**Saccharomyces cerevisiae tRNA (uracil-O(2)-)-methyltransferase (TRM44)**

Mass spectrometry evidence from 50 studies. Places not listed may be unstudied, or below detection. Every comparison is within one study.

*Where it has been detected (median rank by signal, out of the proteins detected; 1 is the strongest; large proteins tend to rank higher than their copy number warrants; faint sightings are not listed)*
cultured cells: no. 1800 of 3600 (44 studies, middle half 1500 to 2200)

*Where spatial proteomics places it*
cytosol: yeast cells

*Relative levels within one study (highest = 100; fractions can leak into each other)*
fractions of cultured cells: whole 100, carbonate-washed membranes 49, crude membranes 45, ER membranes, Rtn1 immunoisolation 32
fractions of cultured cells: cytosol 100, 3,000 g pellet 53, 1,000 g pellet 44, 6,000 g pellet 28, down to 78,000 g pellet 4

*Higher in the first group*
Saccharomyces cerevisiae cells | 42 °C for 60 min vs 25 °C, Hsf1-depleted Msn2/4-deleted cells | 2.7-fold (n=3)
Saccharomyces cerevisiae cells | 2 h recovery vs YPE growth, wild type | 1.5-fold (n=3)

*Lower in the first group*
wild-type Saccharomyces cerevisiae cells grown in SCD medium | tunicamycin (4 h) vs untreated | 1.6-fold (n=4)
Saccharomyces cerevisiae cells | ethanol vs glucose as carbon source, wild type | 1.8-fold (n=4)

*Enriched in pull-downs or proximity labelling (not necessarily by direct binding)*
cytosol fraction of Saccharomyces cerevisiae enriched for sterol-binding proteins, captured with photoreactive clickable cholesterol | UV-crosslinked photoreactive cholesterol pull-down vs non-crosslinked control | 2.1-fold (n=4)

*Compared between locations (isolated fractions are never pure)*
Saccharomyces cerevisiae cells expressing Elo3 bait grown in SCD complete medium | Elo3-isolated ER membranes vs whole cell lysate | 2.6-fold lower (n=3)
Saccharomyces cerevisiae cells expressing Rtn1 bait grown in SCD complete medium | Rtn1-isolated ER membranes vs whole cell lysate | 2.7-fold lower (n=3)

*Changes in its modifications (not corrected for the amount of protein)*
S107 phosphorylation (Q02648): Saccharomyces cerevisiae cells grown in SD medium | 8 days of starvation vs exponential growth, both untreated | 2.6-fold lower (n=3)
S107 phosphorylation (Q02648): Saccharomyces cerevisiae BY4741 cells | starvation vs exponential growth | 1.7-fold lower (n=2)